**Bacillus subtilis yteJ – Uncharacterized membrane protein YteJ**

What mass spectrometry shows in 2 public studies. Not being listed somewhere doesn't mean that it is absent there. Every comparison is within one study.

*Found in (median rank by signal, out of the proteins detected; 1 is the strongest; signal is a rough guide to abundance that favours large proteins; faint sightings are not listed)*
- cultured cells	#1000 of 1700 (2 studies)

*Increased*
- 3% ethanol (60 min) vs untreated [Bacillus subtilis PY79 wild-type cells]: 11x (n=3)
- 3% ethanol (60 min) vs untreated, in stressosome deletion strain [Bacillus subtilis PY79 cells with clean deletion of rsbRA-rsbS and all other stressosome components]: 8.2x (n=3)
- 3% ethanol (60 min) vs untreated, in rsbRA/rsbS stop-codon strain [Bacillus subtilis PY79 cells with stop codons in rsbRA and rsbS and deletion of other stressosome components]: 6.4x (n=3)